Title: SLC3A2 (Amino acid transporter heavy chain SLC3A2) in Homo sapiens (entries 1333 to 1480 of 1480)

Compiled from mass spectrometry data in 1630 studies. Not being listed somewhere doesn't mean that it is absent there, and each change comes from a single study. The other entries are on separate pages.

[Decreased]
* cortical organoids (BrainPhys medium) vs undifferentiated iPSCs [10-week cortical organoids differentiated from human induced pluripotent stem cells vs human induced pluripotent stem cells (UCLiOO017-A-1 line)]: 1.6-fold (n=3)
* Plasmax vs EMEM culture medium [human CRL-1620 brain cancer cells]: 2.3-fold (n=3)
* 90 days of differentiation vs undifferentiated stem cells [human neocortex-derived neuroepithelial stem cell cultures]: 1.5-fold (n=3)
* 120 days of differentiation vs undifferentiated stem cells [human neocortex-derived neuroepithelial stem cell cultures]: 1.7-fold (n=2)
* rosiglitazone vs solvent control [adipocytes differentiated in culture from stromal vascular fraction cells of human subcutaneous adipose tissue]: 1.7-fold (n=7)
* embryoid bodies vs iPSCs [embryoid bodies differentiated from human hi12 iPSCs vs human hi12 induced pluripotent stem cells]: 2-fold (n=3)
* embryoid body differentiation vs undifferentiated stem cells [embryoid bodies differentiated from human H9 embryonic stem cells vs human H9 embryonic stem cells]: 1.5-fold (n=3)
* YRDC knockdown vs control knockdown, both in high threonine medium [human GSC456 glioblastoma stem cells]: 1.5-fold (n=4)
* ADAM12S overexpression vs ZsGreen control [human H1688 small cell lung cancer cells stably expressing ZsGreen]: 2.6-fold (n=3)
* V8 protease (24 h) vs vehicle control [culture medium of human HaCaT keratinocytes]: 1.7-fold (n=5)
* CSC-enriched spheroids in serum-free 3D culture vs adherent parental cells in serum-containing medium [human HCT116 colorectal cancer cells]: 2.1-fold (n=3)
* AOX expression in COX6B1 knockout vs COX6B1 knockout [human HEK293 cells]: 1.6-fold (n=3)
* chronic heat stress 39 °C for 4 days vs 37 °C, wild type [human HEK293T cells]: 2.8-fold (n=3)
* chronic heat stress 39 °C for 4 days vs 37 °C, Hsp90α knockout [human HEK293T cells]: 2.5-fold (n=3)
* chronic heat stress 39 °C for 4 days vs 37 °C, Hsp90β knockout [human HEK293T cells]: 2.1-fold (n=3)
* venetoclax-azacitidine resistant subline vs parental [human HL-60 acute myeloid leukemia cells]: 2.2-fold (n=4)
* ATRA (10 µM, 72 h) vs no ATRA, wild type [human HL-60 cells]: 1.8-fold (n=2)
* miR-940 overexpression vs control pre-miR transfection [human HT-1080 fibrosarcoma cells]: 1.7-fold (n=4)
* Ngn2-induced neurons (18 days) vs hiPSCs [human hiPSC-derived Ngn2-induced neurons vs human hiPSCs]: 2.1-fold (n=2)
* day 1 vs day 0 of neuronal differentiation [H9 human embryonic stem cells differentiating into induced neurons by NGN2 induction]: 2-fold (n=2)
* day 2 vs day 0 of neuronal differentiation [H9 human embryonic stem cells differentiating into induced neurons by NGN2 induction]: 2.5-fold (n=2)
* day 4 vs day 0 of neuronal differentiation [H9 human embryonic stem cells differentiating into induced neurons by NGN2 induction]: 4-fold (n=2)
* day 6 vs day 0 of neuronal differentiation [H9 human embryonic stem cells differentiating into induced neurons by NGN2 induction]: 4.3-fold (n=2); this study has 3 more such comparisons
* day 60 vs day 5 of maturation, wild type [human iPSC-derived cardiomyocytes]: 4.2-fold (n=3)
* day 3 of neuronal differentiation vs undifferentiated iPSCs [human KOLF2.1J iPSCs differentiated into neurons in culture]: 2.1-fold (n=5)
* day 3 vs day 0 of doxycycline-induced NGN3 differentiation [human NGN3-inducible iPSC-derived neurons (NGN3m line) differentiated in culture]: 2.6-fold (n=3)
* HSV-1 (MOI 1, 5 days) vs mock infection [human iPSC-derived (KOLF2.1J) neurons differentiated for 21 days]: 1.8-fold (n=3)
* basal-out suspension culture vs Matrigel culture, both in differentiation medium for 6 days [human jejunal enteroids derived from adult stem cells]: 2.2-fold (n=4)
* erdafitinib-resistant vs parental [human JMSU1 bladder cancer cells]: 1.6-fold (n=3)
* PMA vs untreated, in SNORD98-inactivated cells [human K562 cells with SNORD98 gene inactivated]: 1.6-fold (n=4)
* chromophobe renal cell carcinoma tumour vs adjacent healthy kidney tissue [adjacent non-tumour kidney tissue from patients with chromophobe renal cell carcinoma]: 14-fold (n=10)
* day 34 vs day 22 of differentiation [kidney organoids differentiated from human induced pluripotent stem cells]: 2.1-fold (n=3)
* TGF-β1 (48 h) vs untreated [culture medium of human kidney PDGFRβ+ mesenchymal cells]: 1.3-fold (n=3)
* TGF-β1 (72 h) vs untreated [culture medium of human kidney PDGFRβ+ mesenchymal cells]: 1.5-fold (n=3)
* TGF-β1 (96 h) vs untreated [culture medium of human kidney PDGFRβ+ mesenchymal cells]: 1.5-fold (n=3)
* hepatocellular carcinoma vs intrahepatic cholangiocarcinoma on normal liver [fresh-frozen tumour tissue from patients with liver or bile duct cancers]: 1.6-fold (n=6)
* LNCaP prostate cancer cells vs benign RWPE-1 cells, both in MEM [human LNCaP prostate cancer cells vs human RWPE-1 benign prostate epithelial cells]: 7.8-fold (n=3)
* day 15 of differentiation vs day 0, wild type [human LUHMES cells differentiated towards neurons in culture]: 2-fold (n=3)
* CL1-5 cell line vs CL1-0 cell line [membrane proteins from human lung adenocarcinoma cell lines]: 7.4-fold (n=3)
* lung adenocarcinoma vs squamous cell carcinoma [formalin-fixed paraffin-embedded non-small cell lung cancer tissue]: 1.8-fold (n=14)
* TGF-β1 (10 days) vs untreated [human MCF10A cells]: 2.5-fold (n=2)
* co-culture with neural progenitor cells vs spheroids alone [human MCF-7 breast cancer cells FACS-sorted from 3D spheroids]: 2.5-fold (n=4)
* long-term estrogen-deprived (LTED) vs parental, both serum-starved and unstimulated [human MCF7 breast cancer cells]: 3.3-fold (n=3)
* tamoxifen-resistant (TAMR) vs parental, both serum-starved and unstimulated [human MCF7 breast cancer cells]: 4.6-fold (n=3)
* long-term estrogen-deprived (LTED) cells in their own estrogen-free medium vs parental cells in normal medium [human MCF7 breast cancer cells]: 3.1-fold (n=3)
* tamoxifen-resistant (TAMR) cells with 4-hydroxytamoxifen vs parental cells in normal medium [human MCF7 breast cancer cells]: 5.3-fold (n=3)
* long-term estrogen deprivation vs parental regular medium [human MCF7 breast cancer cells]: 4.2-fold (n=3)
* MDA-MB-231 triple-negative breast cancer cells vs non-tumorigenic MCF-10A cells [human MDA-MB-231 breast cancer cells vs human MCF-10A breast epithelial cells]: 4-fold (n=9)
* radioresistant vs parental (radiosensitive) [human MDA-MB-231 triple-negative breast cancer cells]: 2-fold (n=3)
* 100 nM crenolanib vs DMSO control [human MOLM-14 acute myeloid leukemia cells]: 1.6-fold (n=3)
* crenolanib plus HPI-1 combination vs DMSO control [human MOLM-14 acute myeloid leukemia cells]: 1.4-fold (n=3)
* interferon gamma (M1 polarisation) vs M-CSF-only control [surface proteins of human monocyte-derived macrophages differentiated in culture from CD14+ blood monocytes]: 1.6-fold (n=2)
* interleukin-4 (M2a polarisation) vs M-CSF-only control [surface proteins of human monocyte-derived macrophages differentiated in culture from CD14+ blood monocytes]: 2.1-fold (n=2)
* IGF1 supplementation vs none, day 9 of differentiation [primary human myotubes differentiated in culture from skeletal muscle myoblasts in serum-free medium]: 1.5-fold (n=4)
* day 10 vs day 1 of differentiation, with IGF1 [primary human myotubes differentiated in culture from skeletal muscle myoblasts in serum-free medium]: 1.6-fold (n=4)
* neural progenitor cells vs pluripotent stem cells [neural progenitor cells differentiated from human induced pluripotent stem cells vs human induced pluripotent stem cells]: 5.9-fold (n=6)
* day 21 neural stem cells vs day 0 iPSCs [3D neural stem cell spheroids derived from human SBAD2 iPSCs by neural induction vs human SBAD2 induced pluripotent stem cells]: 8.6-fold (n=5)
* MEK inhibitor (72 h) vs DMSO [human high-grade serous ovarian cancer cells]: 1.6-fold (n=3)
* crenolanib vs PDGFB [conditioned medium of human pancreatic stellate cells]: 1.6-fold (n=3)
* PC3 prostate cancer cells vs benign RWPE-1 cells, both in MEM [human PC3 prostate cancer cells vs human RWPE-1 benign prostate epithelial cells]: 8.5-fold (n=3)
* SiO2 nanoparticles (25 µg/mL, 48 h) vs untreated [conditioned medium of term human placental explants]: quantified only in untreated (n=4)
* TiO2 nanoparticles (25 µg/mL, 48 h) vs untreated [conditioned medium of term human placental explants]: quantified only in untreated (n=4)
* doxycycline-induced EWSR1-FLI1 knockdown vs untreated [human POE Ewing sarcoma cells with doxycycline-inducible EWSR1-FLI1 shRNA]: 1.7-fold (n=3)
* day 8 vs day 0 of neuronal induction, 2D culture [human ReNcell neural stem cells differentiated into neurons]: 1.5-fold (n=2)
* 12 h after enzymatic dissociation vs undissociated monolayer [human induced pluripotent stem cell-derived retinal pigment epithelium monolayers]: 1.5-fold (n=3)
* differentiated vs undifferentiated, wild type [human SH-SY5Y neuroblastoma cells]: 2-fold (n=3)
* retinoic acid then retinoic acid plus TPA in 3% FBS for 6 days vs undifferentiated [human SH-SY5Y neuroblastoma cells]: 1.8-fold (n=3)
* 3D culture vs 2D culture [human SK-HEP-1 hepatocellular carcinoma cells]: 1.6-fold (n=4)
* 500 nM decitabine vs untreated [human SKOV3-IP1 ovarian cancer cells]: 2.4-fold (n=3)
* periprosthetic joint infection vs non-infectious arthroplasty failure [sonicate fluid from arthroplasty components removed at revision surgery from people]: 2.7-fold (n=24)
* 4 days vs 0 min of differentiation [human pluripotent stem cells differentiating into cerebral organoids]: 1.5-fold (n=4)
* postoperative leakage vs no leakage, day 1 after surgery [postoperative abdominal drain fluid from patients after pancreatic surgery]: 1.7-fold (n=14)
* postoperative leakage vs no leakage, day 3 after surgery [postoperative abdominal drain fluid from patients after pancreatic surgery]: 1.7-fold (n=14)
* SW620 vs SW480 cells [human SW620 colorectal adenocarcinoma cells vs human SW480 colorectal adenocarcinoma cells]: 1.5-fold (n=3)
* doxycycline-induced EWSR1-FLI1 knockdown vs untreated [human TC-32 Ewing sarcoma cells with doxycycline-inducible EWSR1-FLI1 shRNA]: 1.6-fold (n=3)
* 2% DMSO vs N2B27 medium without DMSO [human naive pluripotent stem cells differentiated in 2D culture toward trophectoderm]: 1.5-fold
* BAP1 overexpression vs control [trophoblast organoids derived from human trophoblast stem cells]: 1.6-fold (n=3)
* prostratin vs untreated [human U937 promonocytic cells]: 1.5-fold (n=3)
* DON plus prostratin vs untreated [human U937 promonocytic cells]: 1.6-fold (n=3)
* CKD stage 5 vs healthy controls [urine of adult people]: 13-fold (n=6)
* CKD stage 5 vs CKD stage 1 [urine of adult people]: 8.5-fold (n=9)

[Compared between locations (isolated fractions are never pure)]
* embryonal carcinoma cells vs foreskin fibroblasts [Homo sapiens]: 3.3-fold higher (n=3)
* primary adipocytes vs stromal vascular fraction [Homo sapiens]: 1.6-fold higher (n=7)
* immune-enriched vs tumor-enriched cellular neighborhood [archival FFPE triple-negative breast cancer tissue, laser-microdissected cellular neighborhoods]: 3-fold lower (n=4)
* P1 subpopulation vs unfractionated bulk sEVs [Homo sapiens cardiac progenitor cells extracellular vesicles]: 2.6-fold higher (n=4)
* P1 vs P2 subpopulation [small extracellular vesicles from human cardiac progenitor cell cultures, SEC-separated]: 2-fold higher (n=4)
* membrane/organelle fraction vs cytosol, resting cells [Homo sapiens CD4+ T cells]: 3.7-fold higher (n=3)
* isolated cerebral vessels vs bulk cortical tissue [cortical brain tissue of healthy adult humans]: 2.5-fold higher (n=4)
* nucleus vs cytoplasm in mock-infected cells [Homo sapiens cultured cells]: 7.9-fold lower (n=4)
* cultured fibroblasts vs cultured keratinocytes [Homo sapiens]: 11-fold lower (n=5)
* exomeres vs extracellular vesicle pellet, 2D culture [conditioned medium of human DiFi colorectal cancer cells]: 7.6-fold lower (n=3)
* supermeres vs extracellular vesicle pellet, 2D culture [conditioned medium of human DiFi colorectal cancer cells]: 2.6-fold lower (n=3)
* exomeres vs extracellular vesicle pellet, 3D culture [conditioned medium of human DiFi colorectal cancer cells]: 4.8-fold lower (n=3)
* non-vesicular fraction vs small EVs [conditioned medium of human DiFi colorectal cancer cells grown in a 3D hollow-fiber bioreactor]: 27-fold lower (n=4)
* embryonic stem cells vs foreskin fibroblasts [Homo sapiens]: 2-fold higher (n=3)
* fibroblasts vs embryonic stem cells [Homo sapiens]: 4.6-fold lower (n=3)
* foreskin fibroblasts vs H9 embryonic stem cells [Homo sapiens]: 1.7-fold lower (n=3)
* foreskin fibroblasts vs HS980 embryonic stem cells [Homo sapiens]: 2.3-fold lower (n=3)
* nuclear vs cytoplasmic fraction, mock-infected [Homo sapiens foreskin fibroblasts]: 1.8-fold lower (n=3)
* plasma membrane vs crude membrane in HBMEC/ciB cells [Homo sapiens HBMEC/ciB cells]: 1.8-fold higher (n=3)
* HBMEC/ciB vs hCMEC/D3 plasma membrane [Homo sapiens plasma membrane]: 2.6-fold lower (n=3)
* plasma membrane vs crude membrane in hCMEC/D3 cells [Homo sapiens hCMEC/D3 cells]: 1.9-fold higher (n=3)
* immortalized HCMEC/D3 cells vs primary HBMVEC [Homo sapiens]: 2.8-fold higher (n=3)
* nuclear fraction vs cytoplasmic fraction [Homo sapiens HEK293F cells]: 3.2-fold lower (n=4)
* hepatic stellate cells vs hepatocytes [Homo sapiens]: 85-fold higher (n=3)
* HLE cells vs PH5CH hepatocytes [Homo sapiens]: 5.8-fold lower (n=3)
* HT-29 cells vs iPSCs [Homo sapiens]: 1.7-fold lower (n=3)
* HUVECs vs iPSCs [Homo sapiens]: 4.7-fold lower (n=3)
* hiPS cells vs HEK293 cells, both carrying inducible KRAB-dCas9 [Homo sapiens]: 2.7-fold higher (n=3)
* 30,000 g pellet vs 10,000 g pellet [extracellular vesicles from conditioned medium of human Jurkat cells]: 1.5-fold higher (n=3)
* 100,000 g pellet vs 10,000 g pellet [extracellular vesicles from conditioned medium of human Jurkat cells]: 1.7-fold higher (n=3)
* KURAMOCHI vs NIHOVCAR3 cells [Homo sapiens]: 3.1-fold lower (n=6)
* KURAMOCHI vs CAOV3 cells [Homo sapiens]: 6.8-fold lower (n=6)
* CD44-negative GLAST-negative oligodendrocyte-like cells vs CD44-positive GLAST-positive astrocyte-like cells [sorted cells of the IDH1-mutant astrocytoma-derived line LGG275 after growth factor withdrawal]: 1.6-fold lower (n=3)
* liver sinusoidal endothelial cells vs hepatocytes [Homo sapiens]: 28-fold higher (n=3)
* low-density vs normal-density neutrophils, both from G-CSF-treated donors [Homo sapiens]: 4.9-fold higher (n=6)
* MCF-7 vs HEK293 cells [Homo sapiens]: 2.3-fold higher (n=3)
* MoVes vs small EVs [extracellular vesicles from human MDA-MB-231 breast cancer cells]: 2.6-fold higher (n=3)
* extracellular vesicle fraction vs soluble factor fraction [serum-free conditioned medium of human MRC5 lung fibroblasts]: 7.5-fold higher (n=5)
* nucleus vs whole cell input [human neural stem cells]: 1.7-fold higher (n=4)
* nucleus vs cytosol [human neural stem cells]: 2.6-fold higher (n=4)
* hSYN1::dTomato+ neurons vs SOX2::EGFP+ progenitors at day 40 [Homo sapiens]: 1.6-fold lower (n=3)
* islets vs exocrine tissue, non-pregnant [Homo sapiens]: 9.6-fold higher (n=6)
* PC3 vs 22RV1 cells, both vehicle controls in full medium [Homo sapiens]: 7.1-fold lower (n=2)
* RS4;11 B-ALL cells vs EBV B lymphoblastoid cells [Homo sapiens cell surface]: 1.9-fold higher (n=3)
* spinal cord vs cerebral cortex [formalin-fixed paraffin-embedded mid-gestation human fetal brain tissue (14-16 gestational weeks)]: 2.3-fold higher (n=6)
* small extracellular vesicles vs cell lysate [human SW480 colorectal cancer cells]: 22-fold higher (n=3)
* large extracellular vesicles vs cell lysate [human SW480 colorectal cancer cells]: 24-fold higher (n=3)
* small membrane-bound remnants vs cell lysate [human SW480 colorectal cancer cells]: 11-fold higher (n=3)
* small extracellular vesicles vs cell lysate [human SW620 colorectal cancer cells]: 9.2-fold higher (n=3)
* large extracellular vesicles vs cell lysate [human SW620 colorectal cancer cells]: 10-fold higher (n=3)
* small membrane-bound remnants vs cell lysate [human SW620 colorectal cancer cells]: 4.7-fold higher (n=3)
* fibroblast-like synoviocytes vs mesenchymal stromal cells [Homo sapiens]: 7.4-fold lower (n=5)
* extracellular vesicles vs whole cell lysate [Homo sapiens trophectoderm stem cells]: 18-fold higher (n=6)
* white matter vs cortex in control brain [laser-microdissected formalin-fixed post-mortem human brain tissue]: 2-fold lower (n=3)
* ZR-75 exosomes vs MCF7 exosomes [Homo sapiens extracellular vesicles]: 3.1-fold higher (n=4)

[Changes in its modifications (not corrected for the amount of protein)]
* K122 ubiquitination (GlyGly-Lys) (P08195): SARS-CoV-2 infection (24 h) vs mock [human A549-ACE2 cells]: quantified only in SARS-CoV-2 24 h (n=4)
* K140 ubiquitination (GlyGly-lysine) (P08195): TRAF7 knockdown vs GFP shRNA control [human meningeal cells derived from primary cells, cultured in vitro]: 2.7-fold higher (n=3)
* K147 ubiquitination (GlyGly-Lys) (P08195): SARS-CoV-2 infection (24 h) vs mock [human A549-ACE2 cells]: 3.1-fold higher (n=4)
* K147 ubiquitylation (GlyGly on lysine) (P08195): atrial fibrillation vs sinus rhythm [left atrial appendage tissue of patients undergoing cardiac valve surgery]: 2.1-fold higher (n=3)
* K166 ubiquitination (GlyGly-Lys) (P08195): SARS-CoV-2 infection (24 h) vs mock [human A549-ACE2 cells]: 2.1-fold higher (n=4)
* S103 phosphorylation (P08195): Salmonella infection for 2 h vs 30 min [human HCT116 cells]: 1.7-fold higher (n=3)
* S103 phosphorylation (P08195): lapatinib (24 h) vs DMSO [human OE19 oesophageal adenocarcinoma cells]: 1.7-fold higher (n=3)
* S103 phosphorylation (P08195): cisplatin for 24 h vs untreated, V5-CT45 cells [human OVCAR5 ovarian cancer cells]: 1.8-fold lower (n=4)
* S103 phosphorylation (P08195): copanlisib (24 h) vs vehicle control (24 h) [human pancreatic ductal adenocarcinoma cells]: 2.1-fold lower (n=3)
* S103 phosphorylation (P08195): copanlisib plus subasumstat (24 h) vs vehicle control (24 h) [human pancreatic ductal adenocarcinoma cells]: 1.9-fold lower (n=3)
* S129 phosphorylation (P08195): 10% serum (10 min) vs untreated [human ML-1 cells]: 10-fold lower (n=4)
* S165 phosphorylation (P08195): LB-100 (4 µM, 12 h) vs untreated [human SW-480 colorectal adenocarcinoma cells]: 1.5-fold higher (n=4)